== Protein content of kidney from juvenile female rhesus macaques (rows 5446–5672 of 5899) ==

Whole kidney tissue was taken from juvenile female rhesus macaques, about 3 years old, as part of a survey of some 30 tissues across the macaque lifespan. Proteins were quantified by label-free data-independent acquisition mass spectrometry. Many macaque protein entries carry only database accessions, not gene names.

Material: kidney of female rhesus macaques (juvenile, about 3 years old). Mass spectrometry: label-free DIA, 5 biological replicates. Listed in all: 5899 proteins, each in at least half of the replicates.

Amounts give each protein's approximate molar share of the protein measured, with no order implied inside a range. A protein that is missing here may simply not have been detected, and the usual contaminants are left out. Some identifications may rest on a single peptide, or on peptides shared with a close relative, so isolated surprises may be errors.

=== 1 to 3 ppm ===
gene_or_accession,protein
A0A1D5Q0S3,Uncharacterized protein
A0A1D5Q208,
A0A1D5Q295,
A0A1D5Q2Y9,
A0A1D5Q3E5,
A0A1D5Q4C8,
A0A1D5Q566,
A0A1D5Q6L4,
A0A1D5Q6P7,
A0A1D5QAA1,
A0A1D5QIQ3,
A0A1D5QIR0,
A0A1D5QJC4,
A0A1D5QKR4,
A0A1D5QL73,
A0A1D5QMH5,
A0A1D5QR76,
A0A1D5QSW9,
A0A1D5QV99,
A0A1D5QXI9,
A0A1D5R2U1,
A0A1D5RA31,
A0A1D5REJ0,
A0A1D5RFT7,
A0A1D5RGF6,
A0A1D5RK01,
A0A1D5RKA8,
A0N065,Coagulation factor X
A4LAA8,2-5A-dependent ribonuclease
ACACB,acetyl-CoA carboxylase
ACBD6,Acyl-CoA-binding domain-containing protein 6
ADCY5,Adenylate cyclase type 5
AFTPH,Aftiphilin
AKR1C4,"Aldo-keto reductase family 1, member C2"
ALS2,Alsin Rho guanine nucleotide exchange factor ALS2
ANKRD27,Ankyrin repeat domain-containing protein 27
ARHGAP24,Rho GTPase-activating protein 24
ARID1A,AT-rich interaction domain 1A
ARIH2,RBR-type E3 ubiquitin transferase
ARL5A,ADP ribosylation factor like GTPase 5A
ASCC1,Activating signal cointegrator 1 complex subunit 1
ATAT1,Chromosome 4 C6orf136 homolog
ATG4C,Cysteine protease
BABAM1,BRISC and BRCA1-A complex member 1
BNIP2,BCL2 interacting protein 2
C12H2orf88,Small membrane A-kinase anchor protein
C1H1orf116,Chromosome 1 C1orf116 homolog
CALCOCO2,Calcium-binding and coiled-coil domain-containing protein 2
CALCRL,Calcitonin gene-related peptide type 1 receptor
CBL,E3 ubiquitin-protein ligase CBL
CCDC115,Vacuolar ATPase assembly protein VMA22
CDC40,Pre-mRNA-processing factor 17
CDK4,Cyclin-dependent kinase 4
CHAMP1,Chromosome alignment-maintaining phosphoprotein 1
CLRN3,Clarin 3
CMTM6,CKLF like MARVEL transmembrane domain containing 6
CNST,"Consortin, connexin sorting protein"
COL6A5,Collagen alpha-5(VI) chain
CYBB,NADPH oxidase 2
CYP27B1,Cytochrome P450 family 27 subfamily B member 1
CYP39A1,Cytochrome P450 family 39 subfamily A member 1
DAAM2,Dishevelled associated activator of morphosis 2
DHX16,Pre-mRNA-splicing factor ATP-dependent RNA helicase DHX16
DHX32,Putative pre-mRNA-splicing factor ATP-dependent RNA helicase DHX32
DHX38,RNA helicase
DNAJC16,DnaJ homolog subfamily C member 16
DO,NAD(P)(+)--arginine ADP-ribosyltransferase
EFNA1,Ephrin-A1
EGK_00396,Low density lipoprotein receptor adapter protein 1
EGK_00826,Cytochrome P450 2J2
EGK_01461,"Spectrin alpha chain, erythrocytic 1"
EGK_01591,Kinase
EGK_03092,Phosphomannomutase
EGK_03217,Transporter
EGK_03872,Protein phosphatase 1H
EGK_04382,Ankyrin repeat and LEM domain-containing protein 2
EGK_05020,Peroxidasin
EGK_07557,EGF-like domain-containing protein
EGK_07620,BAG family molecular chaperone regulator 1
EGK_08126,Transmembrane protein 102
EGK_10696,IRG-type G domain-containing protein
EGK_11884,"Phosphatidylinositol 4,5-bisphosphate 3-kinase catalytic subunit alpha isoform"
EGK_13433,Protein sidekick-1
EGK_13890,D-ribitol-5-phosphate cytidylyltransferase
EGK_14924,Cullin 7
EGK_19349,Plectin
EGK_19801,RUN and FYVE domain-containing protein 2
EGK_21210,SWI/SNF Subunit INI1 DNA binding domain-containing protein
EGK_21583,receptor protein serine/threonine kinase
EMG1,18S rRNA (pseudouridine(1248)-N1)-methyltransferase
EPS8L1,Epidermal growth factor receptor kinase substrate 8-like protein 1
EXD2,Exonuclease 3'-5' domain-containing protein 2
F1D887,Anti-quaternary epitope monoclonal antibody heavy chain
F6PW94,
F6QKR4,
F6QYY5,
F6RE77,
F6REP5,
F6T6V4,
F6U213,
F6U2S2,
F6VE23,
F6WGX8,
F6WRA7,
F6XMM3,
F6Y6M6,
F6YDB6,
F7D8B2,
F7GHV7,
F7GRE8,
F7H9D3,
F7H9G5,
FAM50B,Family with sequence similarity 50 member B
FASTKD1,FAST kinase domains 1
FASTKD3,FAST kinase domains 3
FBXO4,F-box only protein 4
FHIP2B,FHF complex subunit HOOK interacting protein 2B
GBA2,Non-lysosomal glucosylceramidase
GLRX2,"Glutaredoxin-2, mitochondrial"
GNL2,Nucleolar GTP-binding protein 2
GTF2H2,General transcription factor IIH subunit
GTF3C1,Ral transcription factor IIIC subunit 1
GUF1,GTP binding elongation factor GUF1
HACE1,E3 ubiquitin-protein ligase HACE1
HAMP,Hepcidin antimicrobial peptide
HDAC10,Histone deacetylase 10
HDAC3,Histone deacetylase 3
HECTD1,E3 ubiquitin-protein ligase
IDUA,Alpha-L-iduronidase
IFI16,Interferon gamma inducible protein 16
INPP4A,Inositol polyphosphate-4-phosphatase type I A
ITGB3,Integrin beta
KALRN,Kalirin
KIAA0415,Adaptor related protein complex 5 subunit zeta 1
KIAA1609,TLD domain-containing protein KIAA1609
KIAA2013,KIAA2013
KIF12,Kinesin-like protein
KIFBP,KIF-binding protein
KLHL42,Kelch-like protein 42
KPTN,"Kaptin, actin binding protein"
LGALS8,Galectin
LIPE,Hormone-sensitive lipase
LOC100427524,Ficolin 2
LOC114677048,trypsin
LPIN2,phosphatidate phosphatase
LRCH3,Leucine rich repeats and calponin homology domain containing 3
LRRC41,Leucine-rich repeat-containing protein 41
LRWD1,Leucine-rich repeat and WD repeat-containing protein 1
LTBP1,Latent-transforming growth factor beta-binding protein 1
MAK16,Protein MAK16 homolog
MAN1B1,"alpha-1,2-Mannosidase"
MAN1C1,"alpha-1,2-Mannosidase"
MAP1LC3A,Microtubule associated protein 1 light chain 3 alpha
MAP3K2,mitogen-activated protein kinase kinase kinase
MAP3K5,mitogen-activated protein kinase kinase kinase
MDC1,Mediator of DNA damage checkpoint protein 1
MED30,Mediator of RNA polymerase II transcription subunit 30
MERTK,Tyrosine-protein kinase Mer
MET,Hepatocyte growth factor receptor
MLLT1,MLLT1 super elongation complex subunit
MLX,Max-like protein X
MLXIPL,MLX interacting protein like
MPV17L2,MPV17 mitochondrial inner membrane protein like 2
MROH1,Maestro heat like repeat family member 1
NAA30,N-alpha-acetyltransferase 30
NBN,Nibrin
NCOA7,Nuclear receptor coactivator 7
NOC2L,NOC2 like nucleolar associated transcriptional repressor
PALD1,Paladin
PAXX,PAXX non-homologous end joining factor
PGS1,CDP-diacylglycerol--glycerol-3-phosphate 3-phosphatidyltransferase
PIGX,Phosphatidylinositol-glycan biosynthesis class X protein
PLEKHD1,Pleckstrin homology and coiled-coil domain containing D1
PLXNA1,Plexin-A1
POLR2L,"DNA-directed RNA polymerases I, II, and III subunit RPABC5"
POU3F2,POU domain protein
PPIL4,Peptidyl-prolyl cis-trans isomerase
PPIP5K2,Inositol hexakisphosphate and diphosphoinositol-pentakisphosphate kinase
PPP1R2,Protein phosphatase 1 regulatory inhibitor subunit 2
PPP1R8,Nuclear inhibitor of protein phosphatase 1
PREPL,Prolyl endopeptidase
PRKCB,Protein kinase C
PTK2B,Protein-tyrosine kinase 2-beta
PTPRS,Receptor-type tyrosine-protein phosphatase S
RBCK1,RANBP2-type and C3HC4-type zinc finger containing 1
RFK,Riboflavin kinase
RNF20,E3 ubiquitin protein ligase
RUFY3,RUN and FYVE domain containing 3
SEMA5A,Semaphorin-5A
SERINC1,Serine incorporator 1
SETMAR,Histone-lysine N-methyltransferase SETMAR
SIK3,Serine/threonine-protein kinase SIK3
SLAIN2,SLAIN motif family member 2
SLC30A5,Zinc transporter
SLC35E1,Solute carrier family 35 member E1
SMTN,Smoothelin
SPATS2L,SPATS2-like protein isoform a
ST3GAL6,"Type 2 lactosamine alpha-2,3-sialyltransferase"
STAT2,Signal transducer and activator of transcription
STK11IP,Serine/threonine-protein kinase 11-interacting protein
SULT1A3,Sulfotransferase
TEX10,Testis-expressed protein 10
TGFBRAP1,Transforming growth factor beta receptor associated protein 1
TGOLN2,Trans-golgi network protein 2
TIMP1,Metalloproteinase inhibitor 1
TNFAIP2,Tumor necrosis factor alpha-induced protein 2
TOR1B,Torsin family 1 member B
TRIM4,RING-type E3 ubiquitin transferase
TTC19,"Tetratricopeptide repeat protein 19, mitochondrial"
TTI1,TELO2 interacting protein 1
UBA7,Ubiquitin-like modifier-activating enzyme 7
UBL7,Ubiquitin-like protein 7
UBR3,E3 ubiquitin-protein ligase
UNC13B,Unc-13 homolog B
UPF2,UPF2 regulator of nonsense mediated mRNA decay
VPS41,Vacuolar protein sorting-associated protein 41 homolog
WDFY3,WD repeat and FYVE domain-containing protein 3
WDR70,WD repeat-containing protein 70
YEATS4,YEATS domain-containing protein 4
YTHDC2,3'-5' RNA helicase YTHDC2
ZC3H13,Carboxypeptidase B2
ZC3H14,Zinc finger CCCH domain-containing protein 14
ZFAND1,Zinc finger AN1-type containing 1
ZFP36L1,mRNA decay activator protein ZFP36
ZGPAT,Zinc finger CCCH-type with G patch domain-containing protein
ZHX3,Zinc fingers and homeoboxes protein 3
ZNF800,Zinc finger protein 800